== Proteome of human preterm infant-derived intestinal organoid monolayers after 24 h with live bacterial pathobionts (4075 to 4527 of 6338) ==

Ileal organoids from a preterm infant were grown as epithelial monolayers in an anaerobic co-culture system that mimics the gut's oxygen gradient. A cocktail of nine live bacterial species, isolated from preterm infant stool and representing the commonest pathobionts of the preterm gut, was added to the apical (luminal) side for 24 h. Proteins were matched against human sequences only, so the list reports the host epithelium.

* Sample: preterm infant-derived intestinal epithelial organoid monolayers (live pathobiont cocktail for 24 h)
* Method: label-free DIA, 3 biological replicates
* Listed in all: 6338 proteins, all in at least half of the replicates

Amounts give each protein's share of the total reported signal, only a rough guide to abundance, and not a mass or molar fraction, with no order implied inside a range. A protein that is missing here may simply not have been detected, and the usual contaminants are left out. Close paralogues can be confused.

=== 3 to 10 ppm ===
AAMP; AASDHPPT; ABCD4; ABHD17B; ABHD4; ABHD5; ABTB2; ACE; ACHE; AFG2B.
AFTPH; AIDA; AKAP8L; AKAP9; AKTIP; ALG6; ALG8; ALKBH5; ALS2; AMACR.
AMDHD2; AMFR; ANKRD28; APOBEC3C; ARHGAP32; ARHGAP8; ARHGEF35/ARHGEF5; ARIH1; ARIH2; ARL6IP4.
ARRB2; ASPSCR1; ATG4B; ATP11B; ATP2A3; ATP7A; ATPAF2; ATRN; ATXN2; BCR.
BECN1; BLOC1S4; BNIP3; BNIP3L; BRAP; BSCL2; C11orf98; C15orf40; C17orf75; C18orf32.
C19orf53; C6orf47; CADM4; CAPN15; CARD19; CASP4; CBLC; CBX5; CC2D1B; CCDC124.
CCDC43; CCDC93; CCNK; CCZ1B/CCZ1; CD44; CDC23; CDK2; CDX2; CETN2; CFDP1.
CHCHD6; CIC; CLCN3; CLDN15; CLEC16A; CNKSR1; CNOT10; CNOT11; COL18A1; COMMD9.
COPS7A; CORO1A; CRELD2; CTDSP1; CUL4A; CWC15; CWC22; CYB5R2; DAB2; DAGLB.
DBN1; DCTN5; DEGS1; DGUOK; DHRS9; DICER1; DIPK1A; DMAP1; DNAJB2; DNAJB9.
DNAJC7; DOK1; DOLPP1; DPY19L1; DSN1; DUSP23; EBNA1BP2; ECSIT; EDEM3; EEIG1.
EEPD1; EIF4G3; EIPR1; ELF1; ELF3; ENPP1; ENTPD2; EPHA2; ERCC5; ESRRA.
ETNK1; EXOSC2; EXT2; FAF1; FAM107B; FAM117B; FAM136A; FAM3A; FAM83F; FAM83G.
FAR2; FASTKD2; FBXO42; FCRLA; FER1L6; FGFR1OP2; FLVCR1; FNDC3B; FTSJ3; FUT8.
GAB1; GABPA; GALNT6; GAMT; GATB; GBP3; GCC1; GDPGP1; GIT2; GLMP.
GLS2; GNG5; GNPDA2; GNPTG; GOLM2; GOLT1A; GORASP1; GPR107; GRB7; GSPT2.
GSTA2; GTF3C4; GTF3C5; GUF1; HABP4; HEATR5A; HK1; HSD3B7; HSPBP1; HTATSF1.
ICA1; ICOSLG; IDNK; IFT27; IGSF3; ILKAP; INSR; IRAK4; IRF2BP2; ITM2C.
ITSN2; IVNS1ABP; JAK1; JMJD6; KDELR1; KDM3A; KDM4B; KIFAP3; KIFBP; KSR1.
LARP4; LRATD1; LRRC8A; LRRC8D; LRWD1; LUC7L; LYRM7; MADD; MAGED2; MAGED4.
MAGI1; MAP1LC3B2/MAP1LC3B; MAP3K2; MAST2; MBLAC2; MBOAT1; MDP1; METTL17; MGAT4B; MGRN1.
MINDY3; MLST8; MLYCD; MOB3B; MOGAT3; MON1B; MPP7; MRPS10; MSH2; MSRA.
MST1; MTA3; MTFR1; MTMR10; MTMR14; MTX3; MYO3B; NAA16; NAA20; NAA35.
NDC1; NELFB; NF1; NFYC; NKIRAS2; NOLC1; NOP2; NPC1L1; NRDC; NUDCD3.
NXF1; OARD1; OR6N2; OSBPL7; OSGEP; OTULIN; OXR1; PALS1; PALS2; PAM.
PANK1/PANK2/PANK3; PARD3; PARN; PARS2; PCIF1; PDE6D; PDK2; PEA15; PEX11A; PFKFB3.
PGAP1; PGAP4; PHF14; PHF8; PHIP; PHKG2; PHLDA2; PHRF1; PI4K2B; PIGG.
PLA2G15; PLA2G4A; PLEKHA5; PLEKHG6; PLPP1; PLPP3; PLXNA2; PNKP; PNPLA8; POGLUT3.
POLB; POLR2G; POLR3E; PPIP5K2; PPM1F; PPOX; PPP1R11; PPP1R3D; PPP2R1B; PPP2R5B.
PPP4R2; PPWD1; PRORP; PRP4K; PRPS1; PRSS2; PSIP1; PSMG2; PSMG3; PTP4A1.
PTPN12; PTPN9; PTPRJ; PTRHD1; QTRT1; QTRT2; RAB24; RAB29; RAB2B; RAB43.
RABGAP1; RANBP9; RARS2; RBM12B; RCOR1; REL; RIN1; RING1; RIOK3; RIT1.
RNF114; RNF121; RNF149; RNF186; RPAP3; RPF2; RRS1; RSPRY1; SCOC; SCRN3.
SCYL3; SELENOW; SFT2D2; SGSM3; SH3D19; SIN3A; SIPA1L3; SLC10A2; SLC25A17; SLC25A23.
SLC26A6; SLC29A1; SLC30A6; SLC37A1; SLC3A1; SLC4A1AP; SLC9A3; SMAD4; SMG1; SMG9.
SNTB2; SNX13; SNX14; SNX33; SOWAHA; SPAST; SPATA20; SPNS1; SPPL2A; SRPK2.
SRXN1; STAG2; STAM2; STAMBPL1; STARD5; STK10; STK17B; STK3; SULT1C2; SULT2A1.
SULT2B1; SUMF1; SUPT4H1; SUSD2; SYNE2; TAB1; TAF15; TBC1D13; TBC1D17; TBC1D5.
TBCE; TBK1; TCF7L2; TCN2; TECPR1; TFIP11; THBS1; THEM4; THG1L; THOC5.
TIMMDC1; TLCD2; TLCD4; TLN2; TLR3; TM6SF2; TMA7; TMCC3; TMED8; TMEM168.
TMEM177; TMEM184A; TMEM208; TMEM238; TMEM53; TMEM63A; TOMM20; TOMM34; TOR4A; TOX4.
TP53RK; TPK1; TRAPPC12; TRIM15; TRIM27; TRIM38; TRRAP; TUBGCP3; TXNDC9; UBA52.
UBE2E1; UBL3; UBR2; UBR3; UBXN7; UQCC1; USP19; VANGL1; VARS2; VPS13C.
VPS16; VPS18; VPS26C; VPS37A; VPS50; VPS53; WDR20; WDR37; WDR45; WDR81.
XAB2; XPC; YBEY; YME1L1; YTHDC1; ZC3H11A; ZC3H14; ZC3H18; ZFYVE16; ZNF638.
ZNF800; ZNFX1; ZNRF2.